Title: Os09g0347700, Os09g0347700 protein in Oryza sativa

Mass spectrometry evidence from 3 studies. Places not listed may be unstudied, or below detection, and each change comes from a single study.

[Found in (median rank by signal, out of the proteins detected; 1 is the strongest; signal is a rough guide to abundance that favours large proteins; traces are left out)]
• seedling  rank 1600 of 4200 (1 study)
• shoot (Oryza sativa with Rhizoctonia solani)  rank 2300 of 4300 (1 study)
• shoot  rank 2300 of 4300 (1 study)

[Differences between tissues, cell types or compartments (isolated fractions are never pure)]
• seed vs leaf — Oryza sativa — 6.5x higher (n=3)